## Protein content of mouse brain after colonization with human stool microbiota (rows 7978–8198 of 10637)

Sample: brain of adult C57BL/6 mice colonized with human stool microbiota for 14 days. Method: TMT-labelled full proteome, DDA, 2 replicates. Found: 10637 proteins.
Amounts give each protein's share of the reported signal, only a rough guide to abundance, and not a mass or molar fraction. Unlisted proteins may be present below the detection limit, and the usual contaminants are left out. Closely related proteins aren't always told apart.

| gene | accession | name | share (ppm) |
| --- | --- | --- | --- |
| Rsbn1l | D3Z0K6 | Round spermatid basic protein 1-like | 4.1 |
| Cdk2ap1 | O35207 | Cyclin-dependent kinase 2-associated protein 1 | 4.1 |
| Clec3b | P43025 | Tetranectin | 4.1 |
| P4ha2 | Q60716 | Prolyl 4-hydroxylase subunit alpha-2 | 4.1 |
| Syt6 | Q9R0N8 | Synaptotagmin-6 | 4.1 |
| Tnfaip2 | Q61333 | Tumor necrosis factor alpha-induced protein 2 | 4.1 |
| Plcxd2 | B2RXA1 | PI-PLC X domain-containing protein 2 | 4.1 |
| Pik3c2b | E9QAN8 | Phosphatidylinositol-4-phosphate 3-kinase catalytic subunit type 2 beta | 4.1 |
| Psen1 | P49769 | Presenilin-1 | 4.1 |
| Mndal | D0QMC3 | Myeloid cell nuclear differentiation antigen-like protein | 4.1 |
| Otulinl | Q3TVP5 | Inactive ubiquitin thioesterase OTULINL | 4.1 |
| Ppp2r2c | Q8BG02 | Serine/threonine-protein phosphatase 2A 55 kDa regulatory subunit B gamma isoform | 4.1 |
| Arl10 | Q9QXJ4 | ADP-ribosylation factor-like protein 10 | 4.1 |
| Chrna4 | O70174 | Neuronal acetylcholine receptor subunit alpha-4 | 4.1 |
| Cdc42ep5 | Q9Z0X0 | Cdc42 effector protein 5 | 4.1 |
| Orai2 | Q8BH10 | Protein orai-2 | 4.1 |
| Nudt13 | Q8JZU0 | NAD(P)H pyrophosphatase NUDT13, mitochondrial | 4.1 |
| Timm8a1 | Q9WVA2 | Mitochondrial import inner membrane translocase subunit Tim8 A | 4.1 |
| Mrpl42 | Q9CPV3 | Large ribosomal subunit protein mL42 | 4.1 |
| Raf1 | Q99N57 | RAF proto-oncogene serine/threonine-protein kinase | 4.1 |
| Dcdc2 | Q5DU00 | Doublecortin domain-containing protein 2 | 4.1 |
| Fbxo42 | Q6PDJ6 | F-box only protein 42 | 4.1 |
| Nphs1 | Q9QZS7 | Nephrin | 4.1 |
| Pacc1 | Q9D771 | Proton-activated chloride channel | 4.1 |
| Bet1 | O35623 | BET1 homolog | 4.1 |
| Taf6l | Q8R2K4 | TAF6-like RNA polymerase II p300/CBP-associated factor-associated factor 65 kDa subunit 6L | 4.1 |
| Ceacam2 | Q925P2 | Cell adhesion molecule CEACAM2 | 4.1 |
| F9 | P16294 | Coagulation factor IX | 4.1 |
| Mtf2 | Q02395 | Metal-response element-binding transcription factor 2 | 4.1 |
| Ncf1 | Q09014 | Neutrophil cytosol factor 1 | 4.1 |
| Clcnka | Q9WUB7 | Chloride channel protein ClC-Ka | 4.1 |
| Kif12 | Q9D2Z8 | Kinesin-like protein KIF12 | 4 |
| Fbxl8 | Q8CIG9 | F-box/LRR-repeat protein 8 | 4 |
| Taf10 | Q8K0H5 | Transcription initiation factor TFIID subunit 10 | 4 |
| Whr1 | Q9JHN8 | Winged helix repair factor 1 | 4 |
| Lpxn | Q99N69 | Leupaxin | 4 |
| Fgl1 | Q71KU9 | Fibrinogen-like protein 1 | 4 |
| Shc2 | Q8BMC3 | SHC-transforming protein 2 | 4 |
| Peg3 | Q3URU2 | Paternally-expressed gene 3 protein | 4 |
| Mettl2 | Q8BMK1 | tRNA N(3)-cytidine methyltransferase METTL2 | 4 |
| Tesk2 | Q8VCT9 | Dual specificity testis-specific protein kinase 2 | 4 |
| Prpf38a | Q4FK66 | Pre-mRNA-splicing factor 38A | 4 |
| Igdcc4 | Q9EQS9 | Immunoglobulin superfamily DCC subclass member 4 | 4 |
| Morn4 | Q6PGF2 | MORN repeat-containing protein 4 | 4 |
| Poglut2 | Q9JHP7 | Protein O-glucosyltransferase 2 | 4 |
| Fbxo45 | Q8K3B1 | F-box/SPRY domain-containing protein 1 | 4 |
| Map3k20 | Q9ESL4 | Mitogen-activated protein kinase kinase kinase 20 | 4 |
| Srd5a3 | Q9WUP4 | Polyprenal reductase | 4 |
| Rassf1 | Q99MK9 | Ras association domain-containing protein 1 | 4 |
| Znf280d | Q68FE8 | Zinc finger protein 280D | 4 |
| Nts | Q9D3P9 | Neurotensin/neuromedin N | 4 |
| Hnf1a | P22361 | Hepatocyte nuclear factor 1-alpha | 4 |
| Ift57 | Q8BXG3 | Intraflagellar transport protein 57 homolog | 4 |
| Polg | P54099 | DNA polymerase subunit gamma-1 | 4 |
| Ncf2 | O70145 | Neutrophil cytosol factor 2 | 4 |
| Igf2bp2 | Q5SF07 | Insulin-like growth factor 2 mRNA-binding protein 2 | 4 |
| Pomk | Q3TUA9 | Protein O-mannose kinase | 4 |
| Exosc8 | Q9D753 | Exosome complex component RRP43 | 4 |
| Gpr137b | Q8BNQ3 | Integral membrane protein GPR137B | 4 |
| A2m | Q6GQT1 | Alpha-2-macroglobulin-P | 4 |
| Dcun1d5 | Q9CXV9 | DCN1-like protein 5 | 4 |
| Smarcad1 | Q04692 | SWI/SNF-related matrix-associated actin-dependent regulator of chromatin subfamily A containing DEAD/H box 1 | 4 |
| Nsmce2 | Q91VT1 | E3 SUMO-protein ligase NSE2 | 4 |
| Taf9b | Q6NZA9 | Transcription initiation factor TFIID subunit 9B | 4 |
| C1galt1 | Q9JJ06 | Glycoprotein-N-acetylgalactosamine 3-beta-galactosyltransferase 1 | 4 |
| Scn7a | B1AYL1 | Sodium channel protein type 7 subunit alpha | 4 |
| Cdc123 | Q8CII2 | Translation initiation factor eIF2 assembly protein | 4 |
| Adam9 | Q61072 | Disintegrin and metalloproteinase domain-containing protein 9 | 4 |
| Pagr1a | Q99L02 | PAXIP1-associated glutamate-rich protein 1A | 4 |
| Qpct | Q9CYK2 | Glutaminyl-peptide cyclotransferase | 4 |
| Mier1 | Q5UAK0 | Mesoderm induction early response protein 1 | 4 |
| Copz2 | Q9JHH9 | Coatomer subunit zeta-2 | 3.9 |
| Glra3 | Q91XP5 | Glycine receptor subunit alpha-3 | 3.9 |
| Ankrd54 | Q91WK7 | Ankyrin repeat domain-containing protein 54 | 3.9 |
| Abhd15 | Q5F2F2 | Protein ABHD15 | 3.9 |
| Rad54l2 | Q99NG0 | Helicase ARIP4 | 3.9 |
| Klhl3 | E0CZ16 | Kelch-like protein 3 | 3.9 |
| Tlnrd1 | Q9ERE8 | Talin rod domain-containing protein 1 | 3.9 |
| Pold3 | Q9EQ28 | DNA polymerase delta subunit 3 | 3.9 |
| Fstl1 | Q62356 | Follistatin-related protein 1 | 3.9 |
| P3h1 | Q3V1T4 | Prolyl 3-hydroxylase 1 | 3.9 |
| Prmt2 | Q9R144 | Protein arginine N-methyltransferase 2 | 3.9 |
| Uggt2 | E9Q4X2 | UDP-glucose glycoprotein glucosyltransferase 2 | 3.9 |
| Utp25 | Q8BTT6 | U3 small nucleolar RNA-associated protein 25 homolog | 3.9 |
| Znf503 | Q7TMA2 | Zinc finger protein 503 | 3.9 |
| Thra | P63058 | Thyroid hormone receptor alpha | 3.9 |
| Cdkn2c | Q60772 | Cyclin-dependent kinase 4 inhibitor C | 3.9 |
| Garre1 | Q8C5X1 | Granule-associated Rac and RHOG effector 1 | 3.9 |
| Scn3a | A2ASI5 | Sodium channel protein type 3 subunit alpha | 3.9 |
| Pwwp3a | Q6DID5 | PWWP domain-containing DNA repair factor 3A | 3.9 |
| Plcd3 | Q8K2J0 | 1-phosphatidylinositol 4,5-bisphosphate phosphodiesterase delta-3 | 3.9 |
| Slc18a3 | O35304 | Vesicular acetylcholine transporter | 3.9 |
| Wdr12 | Q9JJA4 | Ribosome biogenesis protein WDR12 | 3.9 |
| Hk3 | Q3TRM8 | Hexokinase-3 | 3.9 |
| Rdh12 | Q8BYK4 | Retinol dehydrogenase 12 | 3.9 |
| Med7 | Q9CZB6 | Mediator of RNA polymerase II transcription subunit 7 | 3.9 |
| Slc16a4 | Q8R0M8 | Monocarboxylate transporter 5 | 3.9 |
| Nxph1 | Q61200 | Neurexophilin-1 | 3.9 |
| Slc5a11 | Q8K0E3 | Sodium/myo-inositol cotransporter 2 | 3.9 |
| Tmem134 | Q8R0J4 | Transmembrane protein 134 | 3.9 |
| Zfp189 | Q8BKP2 | Zinc finger protein 189 | 3.9 |
| Bco2 | Q99NF1 | Carotenoid-cleaving dioxygenase, mitochondrial | 3.9 |
| Meaf6 | Q2VPQ9 | Chromatin modification-related protein MEAF6 | 3.9 |
| Baalc | Q8VHV1 | Brain and acute leukemia cytoplasmic protein | 3.9 |
| Dbh | Q64237 | Dopamine beta-hydroxylase | 3.9 |
| Crb2 | Q80YA8 | Protein crumbs homolog 2 | 3.9 |
| Mid2 | Q9QUS6 | Probable E3 ubiquitin-protein ligase MID2 | 3.9 |
| Antxr1 | Q9CZ52 | Anthrax toxin receptor 1 | 3.9 |
| D2hgdh | Q8CIM3 | D-2-hydroxyglutarate dehydrogenase, mitochondrial | 3.9 |
| Slc9a8 | Q8R4D1 | Sodium/hydrogen exchanger 8 | 3.9 |
| Rnf150 | Q5DTZ6 | RING finger protein 150 | 3.9 |
| Gatc | Q8CBY0 | Glutamyl-tRNA(Gln) amidotransferase subunit C, mitochondrial | 3.9 |
| Ptpru | B1AUH1 | Receptor-type tyrosine-protein phosphatase U | 3.9 |
| Mmp17 | Q9R0S3 | Matrix metalloproteinase-17 | 3.9 |
| Osbpl5 | Q9ER64 | Oxysterol-binding protein-related protein 5 | 3.9 |
| Znf593 | Q9DB42 | Zinc finger protein 593 | 3.8 |
| Rrp15 | Q9CYX7 | RRP15-like protein | 3.8 |
| Pank3 | Q8R2W9 | Pantothenate kinase 3 | 3.8 |
| Mlkl | Q9D2Y4 | Mixed lineage kinase domain-like protein | 3.8 |
| Pdf | S4R2K0 | Peptide deformylase, mitochondrial | 3.8 |
| Emg1 | O35130 | Ribosomal RNA small subunit methyltransferase NEP1 | 3.8 |
| Rft1 | Q8C3B8 | Man(5)GlcNAc(2)-PP-dolichol translocation protein RFT1 | 3.8 |
| Cpn1 | Q9JJN5 | Carboxypeptidase N catalytic chain | 3.8 |
| Q3U6N9 | Q3U6N9 | UPF0488 protein C8orf33 homolog | 3.8 |
| Sema6a | O35464 | Semaphorin-6A | 3.8 |
| Tacstd2 | Q8BGV3 | Tumor-associated calcium signal transducer 2 | 3.8 |
| Ofd1 | Q80Z25 | Centriole and centriolar satellite protein OFD1 | 3.8 |
| Lcn2 | P11672 | Neutrophil gelatinase-associated lipocalin | 3.8 |
| Sgcb | P82349 | Beta-sarcoglycan | 3.8 |
| Slc30a7 | Q9JKN1 | Zinc transporter 7 | 3.8 |
| Ttc17 | E9PVB5 | Tetratricopeptide repeat protein 17 | 3.8 |
| Pycr1 | Q922W5 | Pyrroline-5-carboxylate reductase 1, mitochondrial | 3.8 |
| Mlh1 | Q9JK91 | DNA mismatch repair protein Mlh1 | 3.8 |
| Polr2i | P60898 | DNA-directed RNA polymerase II subunit RPB9 | 3.8 |
| Plpp4 | Q0VBU9 | Phospholipid phosphatase 4 | 3.8 |
| Erp27 | Q9D8U3 | Endoplasmic reticulum resident protein 27 | 3.8 |
| Zcchc24 | B2RVL6 | Zinc finger CCHC domain-containing protein 24 | 3.8 |
| Agt | P11859 | Angiotensinogen | 3.8 |
| Grin2d | Q03391 | Glutamate receptor ionotropic, NMDA 2D | 3.8 |
| Cep350 | E9Q309 | Centrosome-associated protein 350 | 3.8 |
| Prr3 | Q811B5 | Proline-rich protein 3 | 3.8 |
| Serpina3m | Q03734 | Serine protease inhibitor A3M | 3.8 |
| Wdsub1 | Q9D0I6 | WD repeat, SAM and U-box domain-containing protein 1 | 3.8 |
| Nhlrc3 | Q8CCH2 | NHL repeat-containing protein 3 | 3.8 |
| Tvp23b | Q9D8T4 | Golgi apparatus membrane protein TVP23 homolog B | 3.8 |
| Ighv1-31 | A0A075B5V1 | Immunoglobulin heavy variable 1-31 | 3.8 |
| Brms1l | Q3U1T3 | Breast cancer metastasis-suppressor 1-like protein | 3.8 |
| Syne3 | Q4FZC9 | Nesprin-3 | 3.8 |
| Slc35b2 | Q91ZN5 | Adenosine 3'-phospho 5'-phosphosulfate transporter 1 | 3.8 |
| C1qtnf5 | Q8K479 | Complement C1q tumor necrosis factor-related protein 5 | 3.8 |
| Sarg | Q8BI29 | Specifically androgen-regulated gene protein | 3.8 |
| Siae | P70665 | Sialate O-acetylesterase | 3.8 |
| Kdm8 | Q9CXT6 | Bifunctional peptidase and arginyl-hydroxylase JMJD5 | 3.8 |
| Mustn1 | Q99JI1 | Musculoskeletal embryonic nuclear protein 1 | 3.8 |
| Klhl42 | Q8BFQ9 | Kelch-like protein 42 | 3.8 |
| Cebpa | P53566 | CCAAT/enhancer-binding protein alpha | 3.8 |
| Barhl2 | Q8VIB5 | BarH-like 2 homeobox protein | 3.8 |
| Rcn3 | Q8BH97 | Reticulocalbin-3 | 3.7 |
| Pex7 | P97865 | Peroxisomal targeting signal 2 receptor | 3.7 |
| Fas | P25446 | Tumor necrosis factor receptor superfamily member 6 | 3.7 |
| Tcaf2 | Q921K8 | TRPM8 channel-associated factor 2 | 3.7 |
| Ski | Q60698 | Ski oncogene | 3.7 |
| Zbtb16 | Q3UQ17 | Zinc finger and BTB domain-containing 16 | 3.7 |
| Sesn3 | Q9CYP7 | Sestrin-3 | 3.7 |
| Tspan14 | Q8QZY6 | Tetraspanin-14 | 3.7 |
| Isoc2b | Q9DCC7 | Isochorismatase domain-containing protein 2B | 3.7 |
| Alg8 | Q6P8H8 | Dolichyl pyrophosphate Glc1Man9GlcNAc2 alpha-1,3-glucosyltransferase | 3.7 |
| Gzf1 | Q4VBD9 | GDNF-inducible zinc finger protein 1 | 3.7 |
| Recql | Q9Z129 | ATP-dependent DNA helicase Q1 | 3.7 |
| Pdss2 | Q33DR3 | All trans-polyprenyl-diphosphate synthase PDSS2 | 3.7 |
| Axin1 | O35625 | Axin-1 | 3.7 |
| Tspan15 | F7BWT7 | Tetraspanin-15 | 3.7 |
| Dusp9 | Q7TNL7 | Dual specificity protein phosphatase | 3.7 |
| Chd1l | Q9CXF7 | Chromodomain-helicase-DNA-binding protein 1-like | 3.7 |
| Lhfpl6 | Q8BM86 | LHFPL tetraspan subfamily member 6 protein | 3.7 |
| Utp3 | Q9JI13 | Something about silencing protein 10 | 3.7 |
| Matk | P41242 | Megakaryocyte-associated tyrosine-protein kinase | 3.7 |
| Gnptab | Q69ZN6 | N-acetylglucosamine-1-phosphotransferase subunits alpha/beta | 3.7 |
| Srp19 | Q9D7A6 | Signal recognition particle 19 kDa protein | 3.7 |
| Nherf4 | Q99MJ6 | Na(+)/H(+) exchange regulatory cofactor NHE-RF4 | 3.7 |
| Yif1b | Q9CX30 | Protein YIF1B | 3.7 |
| Esrrg | P62509 | Estrogen-related receptor gamma | 3.7 |
| Fbrsl1 | E9Q9T0 | Fibrosin-like 1 | 3.7 |
| Kcnk10 | Q8BUW1 | Potassium channel subfamily K member 10 | 3.7 |
| P3h2 | Q8CG71 | Prolyl 3-hydroxylase 2 | 3.7 |
| Tspan4 | Q9DCK3 | Tetraspanin-4 | 3.7 |
| Cwf19l2 | Q8BG79 | CWF19-like protein 2 | 3.7 |
| Scgb1a1 | Q06318 | Uteroglobin | 3.7 |
| Med10 | Q9CXU0 | Mediator of RNA polymerase II transcription subunit 10 | 3.7 |
| Ccdc174 | Q3U155 | Coiled-coil domain-containing protein 174 | 3.7 |
| Rpap2 | Q8VC34 | Putative RNA polymerase II subunit B1 CTD phosphatase Rpap2 | 3.7 |
| Prelid3a | Q8VE85 | PRELI domain containing protein 3A | 3.7 |
| Ctbs | Q8R242 | Di-N-acetylchitobiase | 3.7 |
| Traf2 | P39429 | TNF receptor-associated factor 2 | 3.6 |
| Fam135b | Q9DAI6 | Protein FAM135B | 3.6 |
| Ahsp | Q9CY02 | Alpha-hemoglobin-stabilizing protein | 3.6 |
| Dync2i2 | Q5U4F6 | Cytoplasmic dynein 2 intermediate chain 2 | 3.6 |
| Exoc3l4 | Q6DIA2 | Exocyst complex component 3-like protein 4 | 3.6 |
| Idua | P48441 | Alpha-L-iduronidase | 3.6 |
| Slc40a1 | Q9JHI9 | Ferroportin | 3.6 |
| Cd276 | Q8VE98 | CD276 antigen | 3.6 |
| Mbd2 | Q9Z2E1 | Methyl-CpG-binding domain protein 2 | 3.6 |
| Ptges | Q9JM51 | Prostaglandin E synthase | 3.6 |
| Nsmaf | O35242 | Protein FAN | 3.6 |
| Plce1 | Q8K4S1 | 1-phosphatidylinositol 4,5-bisphosphate phosphodiesterase epsilon-1 | 3.6 |
| Ercc1 | P07903 | DNA excision repair protein ERCC-1 | 3.6 |
| Mpv17l2 | Q8VIK2 | Mpv17-like protein 2 | 3.6 |
| Mrpl34 | Q99N91 | Large ribosomal subunit protein bL34m | 3.6 |
| Ikbke | Q9R0T8 | Inhibitor of nuclear factor kappa-B kinase subunit epsilon | 3.6 |
| Ankrd16 | A2AS55 | Ankyrin repeat domain-containing protein 16 | 3.6 |
| Kdelr1 | Q99JH8 | ER lumen protein-retaining receptor 1 | 3.6 |
| Ift46 | Q9DB07 | Intraflagellar transport protein 46 homolog | 3.6 |
| Pgpep1 | Q9ESW8 | Pyroglutamyl-peptidase 1 | 3.6 |
| Ugcg | O88693 | Ceramide glucosyltransferase | 3.6 |
| Fhl3 | Q9R059 | Four and a half LIM domains protein 3 | 3.6 |
| Gse1 | Q3U3C9 | Genetic suppressor element 1 | 3.6 |
| Fmc1 | Q9CR13 | Protein FMC1 homolog | 3.6 |
| Pcbp4 | P57724 | Poly(rC)-binding protein 4 | 3.6 |
| Hamp2 | Q80T19 | Hepcidin-2 | 3.6 |
| Slc25a34 | A2ADF7 | Solute carrier family 25 member 34 | 3.6 |
| Nedd1 | P33215 | Protein NEDD1 | 3.6 |